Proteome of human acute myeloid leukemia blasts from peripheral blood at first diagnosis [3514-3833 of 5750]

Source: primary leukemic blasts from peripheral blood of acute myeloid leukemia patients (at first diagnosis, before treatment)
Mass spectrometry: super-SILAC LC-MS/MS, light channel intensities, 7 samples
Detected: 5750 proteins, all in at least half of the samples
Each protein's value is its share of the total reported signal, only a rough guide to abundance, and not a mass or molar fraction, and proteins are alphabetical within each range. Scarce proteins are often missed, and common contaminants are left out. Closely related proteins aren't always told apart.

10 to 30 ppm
ATL2, Atlastin-2
CHCHD4, Mitochondrial intermembrane space import and assembly protein 40
COQ7, NADPH-dependent 3-demethoxyubiquinone 3-hydroxylase, mitochondrial
ERCC5, DNA excision repair protein ERCC-5
HEXIM1, Protein HEXIM1
KIAA2013, Uncharacterized protein KIAA2013
MT-CYB, Cytochrome b
NUF2, Kinetochore protein Nuf2
PIP4P1, Type 1 phosphatidylinositol 4,5-bisphosphate 4-phosphatase
TMEM201, Transmembrane protein 201
TXNL4A, Thioredoxin-like protein 4A
UTP11, Probable U3 small nucleolar RNA-associated protein 11
ZMYM4, Zinc finger MYM-type protein 4
ZPR1, Zinc finger protein ZPR1

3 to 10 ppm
ABCC4, ATP-binding cassette sub-family C member 4
ABCF3, ATP-binding cassette sub-family F member 3
ABHD17B, Alpha/beta hydrolase domain-containing protein 17B
ACP3, Prostatic acid phosphatase
ACSS2, Acetyl-coenzyme A synthetase, cytoplasmic
ACYP1, Acylphosphatase-1
ADISSP, Adipose-secreted signaling protein
AGPAT2, 1-acyl-sn-glycerol-3-phosphate acyltransferase beta
ALG2, Alpha-1,3/1,6-mannosyltransferase ALG2
ALG6, Dolichyl pyrophosphate Man9GlcNAc2 alpha-1,3-glucosyltransferase
AP1G2, AP-1 complex subunit gamma-like 2
AP1S1, AP-1 complex subunit sigma-1A
AP3S1, AP-3 complex subunit sigma-1
APLP2, Amyloid beta precursor like protein 2
APOC2, Apolipoprotein C-II
ARAF, Serine/threonine-protein kinase A-Raf
ARL2, ADP-ribosylation factor-like protein 2
ARL6IP4, ADP-ribosylation factor-like protein 6-interacting protein 4
ASCC2, Activating signal cointegrator 1 complex subunit 2
ATF7, Cyclic AMP-dependent transcription factor ATF-7
ATP8A1, Phospholipid-transporting ATPase IA
ATRIP, ATR-interacting protein
BABAM1, BRISC and BRCA1-A complex member 1
BAG2, BAG family molecular chaperone regulator 2
BCAT1, Branched-chain-amino-acid aminotransferase, cytosolic
BLOC1S6, Biogenesis of lysosome-related organelles complex 1 subunit 6
BORCS6, BLOC-1-related complex subunit 6
BPGM, Bisphosphoglycerate mutase
BPNT2, Golgi-resident adenosine 3',5'-bisphosphate 3'-phosphatase
BST2, Bone marrow stromal antigen 2
BUD23, 18S rRNA (guanine-N(7))-methyltransferase
C17orf75, Protein Njmu-R1
C9orf78, Splicing factor C9orf78
CA5B, Carbonic anhydrase 5B, mitochondrial
CAMK1, Calcium/calmodulin-dependent protein kinase type 1
CAMK2D, Calcium/calmodulin-dependent protein kinase type II subunit delta
CARD9, Caspase recruitment domain-containing protein 9
CBR3, Carbonyl reductase [NADPH] 3
CBX8, Chromobox protein homolog 8
CCDC90B, Coiled-coil domain-containing protein 90B, mitochondrial
CD109, CD109 antigen
CD33, Myeloid cell surface antigen CD33
CDC23, Cell division cycle protein 23 homolog
CDC27, Cell division cycle protein 27 homolog
CDIPT, CDP-diacylglycerol--inositol 3-phosphatidyltransferase
CDK2, Cyclin-dependent kinase 2
CENPB, Major centromere autoantigen B
CEP350, Centrosome-associated protein 350
CFH, Complement factor H
CHD2, Chromodomain-helicase-DNA-binding protein 2
CHEK2, Serine/threonine-protein kinase Chk2
CHMP1B, Charged multivesicular body protein 1b
CIP2A, Protein CIP2A
CLP1, Polyribonucleotide 5'-hydroxyl-kinase Clp1
CNTRL, Centriolin
COA6, Cytochrome c oxidase assembly factor 6 homolog
COG3, Conserved oligomeric Golgi complex subunit 3
COL1A2, Collagen alpha-2(I) chain
COL2A1, Collagen alpha-1(II) chain
COPS7A, COP9 signalosome complex subunit 7a
CUSTOS, Protein CUSTOS
DDX28, Probable ATP-dependent RNA helicase DDX28
DDX31, ATP-dependent DNA helicase DDX31
DENND3, DENN domain-containing protein 3
DHCR24, Delta(24)-sterol reductase
DHX34, Probable ATP-dependent RNA helicase DHX34
DNAAF5, Dynein axonemal assembly factor 5
DPAGT1, UDP-N-acetylglucosamine--dolichyl-phosphate N-acetylglucosaminephosphotransferase
DPP9, Dipeptidyl peptidase 9
DST, Dystonin
DTD1, D-aminoacyl-tRNA deacylase 1
EFEMP1, EGF-containing fibulin-like extracellular matrix protein 1
EHD3, EH domain-containing protein 3
EIPR1, EARP and GARP complex-interacting protein 1
ELP1, Elongator complex protein 1
ELP3, Elongator complex protein 3
EMC8, ER membrane protein complex subunit 8
ENDOD1, Endonuclease domain-containing 1 protein
ENGASE, Cytosolic endo-beta-N-acetylglucosaminidase
ENO2, Gamma-enolase
ENPP4, Bis(5'-adenosyl)-triphosphatase ENPP4
ERI1, 3'-5' exoribonuclease 1
F10, Coagulation factor X
FAM20B, Glycosaminoglycan xylosylkinase
FAM50A, Protein FAM50A
FAM91A1, Protein FAM91A1
FAM98A, Protein FAM98A
FARS2, Phenylalanine--tRNA ligase, mitochondrial
FASTKD5, FAST kinase domain-containing protein 5, mitochondrial
FBXL6, F-box/LRR-repeat protein 6
FBXO22, F-box only protein 22
FCER1G, High affinity immunoglobulin epsilon receptor subunit gamma
FCGR2A/FCGR2C, Low affinity immunoglobulin gamma Fc region receptor II-a
FLT3, Receptor-type tyrosine-protein kinase FLT3
FOXK1, Forkhead box protein K1
FUCA1, Tissue alpha-L-fucosidase
FXN, Frataxin, mitochondrial
FXR2, RNA-binding protein FXR2
GALK2, N-acetylgalactosamine kinase
GATB, Glutamyl-tRNA(Gln) amidotransferase subunit B, mitochondrial
GCLC, Glutamate--cysteine ligase catalytic subunit
GFPT1, Glutamine--fructose-6-phosphate aminotransferase [isomerizing] 1
GGA1, ADP-ribosylation factor-binding protein GGA1
GNA15, Guanine nucleotide-binding protein subunit alpha-15
GNL2, Nucleolar GTP-binding protein 2
GOLGA3, Golgin subfamily A member 3
GOSR1, Golgi SNAP receptor complex member 1
GOSR2, Golgi SNAP receptor complex member 2
GP9, Platelet glycoprotein IX
GPALPP1, GPALPP motifs-containing protein 1
GRAMD4, GRAM domain-containing protein 4
GSK3B, Glycogen synthase kinase-3 beta
GTF2E2, Transcription initiation factor IIE subunit beta
GTF2H1, General transcription factor IIH subunit 1
HAAO, 3-hydroxyanthranilate 3,4-dioxygenase
HACD2, Very-long-chain (3R)-3-hydroxyacyl-CoA dehydratase 2
HCCS, Holocytochrome c-type synthase
HEATR3, HEAT repeat-containing protein 3
HIGD1A, HIG1 domain family member 1A, mitochondrial
HIRA, Protein HIRA
HIRIP3, HIRA-interacting protein 3
HLA-E, HLA class I histocompatibility antigen, alpha chain E
HSDL1, Inactive hydroxysteroid dehydrogenase-like protein 1
IGBP1, Immunoglobulin-binding protein 1
IGHG3, Immunoglobulin heavy constant gamma 3
IKBKG, NF-kappa-B essential modulator
IL1RAP, Interleukin-1 receptor accessory protein
INPP5K, Inositol polyphosphate 5-phosphatase K
IPO11, Importin-11
IRAK4, Interleukin-1 receptor-associated kinase 4
IRF3, Interferon regulatory factor 3
ISCA2, Iron-sulfur cluster assembly 2 homolog, mitochondrial
KBTBD11, Kelch repeat and BTB domain-containing protein 11
KDSR, 3-ketodihydrosphingosine reductase
LACTB2, Endoribonuclease LACTB2
LAT2, Linker for activation of T-cells family member 2
LDB1, LIM domain-binding protein 1
LENG8, Leukocyte receptor cluster member 8
LLPH, Protein LLP homolog
LPGAT1, Acyl-CoA:lysophosphatidylglycerol acyltransferase 1
LRMDA, Leucine-rich melanocyte differentiation-associated protein
LSG1, Large subunit GTPase 1 homolog
LZTFL1, Leucine zipper transcription factor-like protein 1
MAD2L1, Mitotic spindle assembly checkpoint protein MAD2A
MAFG, Transcription factor MafG
MAIP1, m-AAA protease-interacting protein 1, mitochondrial
MAN1B1, Endoplasmic reticulum mannosyl-oligosaccharide 1,2-alpha-mannosidase
MAN2B2, Epididymis-specific alpha-mannosidase
MAP7D1, MAP7 domain-containing protein 1
MCM3AP, Germinal-center associated nuclear protein
MCTP2, Multiple C2 and transmembrane domain-containing protein 2
MEAF6, Chromatin modification-related protein MEAF6
MED14, Mediator of RNA polymerase II transcription subunit 14
MED16, Mediator of RNA polymerase II transcription subunit 16
MED20, Mediator of RNA polymerase II transcription subunit 20
MEPCE, 7SK snRNA methylphosphate capping enzyme
MFSD1, Lysosomal dipeptide transporter MFSD1
MIPEP, Mitochondrial intermediate peptidase
MMAA, Methylmalonic aciduria type A protein, mitochondrial
MMAB, Corrinoid adenosyltransferase MMAB
MRPL17, Large ribosomal subunit protein bL17m
MRPL3, Large ribosomal subunit protein uL3m
MRPL33, Large ribosomal subunit protein bL33m
MRPL50, Large ribosomal subunit protein mL50
MRPL55, Large ribosomal subunit protein mL55
MRPS15, Small ribosomal subunit protein uS15m
MRPS18A, Large ribosomal subunit protein mL66
MRPS25, Small ribosomal subunit protein mS25
MRPS6, Small ribosomal subunit protein bS6m
MVD, Diphosphomevalonate decarboxylase
MYH10, Myosin-10
MYL4, Myosin light chain 4
MZB1, Marginal zone B- and B1-cell-specific protein
NABP2, SOSS complex subunit B1
NAGLU, Alpha-N-acetylglucosaminidase
NCAPG, Condensin complex subunit 3
NCAPH, Condensin complex subunit 2
NFIX, Nuclear factor 1 X-type
NFU1, NFU1 iron-sulfur cluster scaffold homolog, mitochondrial
NMD3, 60S ribosomal export protein NMD3
NR2C2, Nuclear receptor subfamily 2 group C member 2
NSUN4, 5-cytosine rRNA methyltransferase NSUN4
NT5DC3, 5'-nucleotidase domain-containing protein 3
NTHL1, Endonuclease III-like protein 1
NVL, Nuclear valosin-containing protein-like
OMA1, Metalloendopeptidase OMA1, mitochondrial
ORC2, Origin recognition complex subunit 2
OTUD6B, Deubiquitinase OTUD6B
P2RX4, P2X purinoceptor 4
PAAF1, Proteasomal ATPase-associated factor 1
PAIP2, Polyadenylate-binding protein-interacting protein 2
PARP9, Protein mono-ADP-ribosyltransferase PARP9
PDLIM2, PDZ and LIM domain protein 2
PDXP, Chronophin
PEA15, Astrocytic phosphoprotein PEA-15
PELO, Protein pelota homolog
PEX3, Peroxisomal biogenesis factor 3
PHF2, Lysine-specific demethylase PHF2
PHKB, Phosphorylase b kinase regulatory subunit beta
PIK3CB, Phosphatidylinositol 4,5-bisphosphate 3-kinase catalytic subunit beta isoform
PIP4P2, Type 2 phosphatidylinositol 4,5-bisphosphate 4-phosphatase
PLP2, Proteolipid protein 2
PLS3, Plastin-3
PLXDC2, Plexin domain-containing protein 2
PNO1, RNA-binding protein PNO1
POLR1D, DNA-directed RNA polymerases I and III subunit RPAC2
PON2, Serum paraoxonase/arylesterase 2
PRKD2, Serine/threonine-protein kinase D2
PRORP, Mitochondrial ribonuclease P catalytic subunit
PRPSAP1, Phosphoribosyl pyrophosphate synthase-associated protein 1
PSME3IP1, PSME3-interacting protein
PSMG3, Proteasome assembly chaperone 3
PTPMT1, Phosphatidylglycerophosphatase and protein-tyrosine phosphatase 1
RAB31, Ras-related protein Rab-31
RAP1GAP2, Rap1 GTPase-activating protein 2
RAP2C, Ras-related protein Rap-2c
RBKS, Ribokinase
RBM4B, RNA-binding protein 4B
RBMXL1, RNA binding motif protein, X-linked-like-1
RCOR3, REST corepressor 3
RETREG2, Reticulophagy regulator 2
RFT1, Man(5)GlcNAc(2)-PP-dolichol translocation protein RFT1
RGS19, Regulator of G-protein signaling 19
RHBDF2, Inactive rhomboid protein 2
RHOC, Rho-related GTP-binding protein RhoC
RIOX2, Ribosomal oxygenase 2
RMC1, Regulator of MON1-CCZ1 complex
RMDN3, Regulator of microtubule dynamics protein 3
RNF126, E3 ubiquitin-protein ligase RNF126
RPRD1A, Regulation of nuclear pre-mRNA domain-containing protein 1A
RPTOR, Regulatory-associated protein of mTOR
RRP15, RRP15-like protein
RUNX2, Runt-related transcription factor 2
SAMSN1, SAM domain-containing protein SAMSN-1
SAR1B, Small COPII coat GTPase SAR1B
SCRN2, Secernin-2
SDHD, Succinate dehydrogenase [ubiquinone] cytochrome b small subunit, mitochondrial
SETD3, Actin-histidine N-methyltransferase
SFSWAP, Splicing factor, suppressor of white-apricot homolog
SFXN4, Sideroflexin-4
SH3GL1, Endophilin-A2
SHMT1, Serine hydroxymethyltransferase, cytosolic
SIRT3, NAD-dependent protein deacetylase sirtuin-3, mitochondrial
SIRT5, NAD-dependent protein deacylase sirtuin-5, mitochondrial
SLC30A7, Zinc transporter 7
SLC44A1, Choline transporter-like protein 1
SLU7, Pre-mRNA-splicing factor SLU7
SMARCAL1, SWI/SNF-related matrix-associated actin-dependent regulator of chromatin subfamily A-like protein 1
SMC5, Structural maintenance of chromosomes protein 5
SMN1, Survival motor neuron protein
SPPL2A, Signal peptide peptidase-like 2A
SRPK2, SRSF protein kinase 2
SSBP3, Single-stranded DNA-binding protein 3
STK39, STE20/SPS1-related proline-alanine-rich protein kinase
STRIP1, Striatin-interacting protein 1
STX16, Syntaxin-16
STXBP5, Syntaxin-binding protein 5
SUDS3, Sin3 histone deacetylase corepressor complex component SDS3
SURF6, Surfeit locus protein 6
SYNGR1, Synaptogyrin-1
SYVN1, E3 ubiquitin-protein ligase synoviolin
SZT2, KICSTOR complex protein SZT2
TAF10, Transcription initiation factor TFIID subunit 10
TANGO2, Transport and Golgi organization protein 2 homolog
TBP, TATA-box-binding protein
TDRD7, Tudor domain-containing protein 7
TET2, Methylcytosine dioxygenase TET2
THEMIS2, Protein THEMIS2
TIMM10, Mitochondrial import inner membrane translocase subunit Tim10
TIMM29, Mitochondrial import inner membrane translocase subunit Tim29
TMEM14C, Transmembrane protein 14C
TMEM192, Transmembrane protein 192
TMEM50A, Transmembrane protein 50A
TMEM63A, Mechanosensitive cation channel TMEM63A
TMUB1, Transmembrane and ubiquitin-like domain-containing protein 1
TONSL, Tonsoku-like protein
TOR1B, Torsin-1B
TRAPPC11, Trafficking protein particle complex subunit 11
TRAPPC4, Trafficking protein particle complex subunit 4
TRAPPC6B, Trafficking protein particle complex subunit 6B
TRIM21, E3 ubiquitin-protein ligase TRIM21
TRIP13, Pachytene checkpoint protein 2 homolog
TRMT2A, tRNA (uracil-5-)-methyltransferase homolog A
TSC22D4, TSC22 domain family protein 4
TSTD1, Thiosulfate:glutathione sulfurtransferase
TTC38, Tetratricopeptide repeat protein 38
TTYH3, Protein tweety homolog 3
TUBA8, Tubulin alpha-8 chain
TXLNA, Alpha-taxilin
UBASH3B, Ubiquitin-associated and SH3 domain-containing protein B
UBE2G1, Ubiquitin-conjugating enzyme E2 G1
UBE2Z, Ubiquitin-conjugating enzyme E2 Z
UBE3C, Ubiquitin-protein ligase E3C
VAMP2, Vesicle-associated membrane protein 2
VPS41, Vacuolar protein sorting-associated protein 41 homolog
VPS53, Vacuolar protein sorting-associated protein 53 homolog
WAC, WW domain-containing adapter protein with coiled-coil
WDR37, WD repeat-containing protein 37
YIPF3, Protein YIPF3
YKT6, Synaptobrevin homolog YKT6
ZBTB7A, Zinc finger and BTB domain-containing protein 7A
ZGPAT, Zinc finger CCCH-type with G patch domain-containing protein
ZNF185, Zinc finger protein 185
ZNF592, Zinc finger protein 592
ZNF706, Zinc finger protein 706
ZNF787, Zinc finger protein 787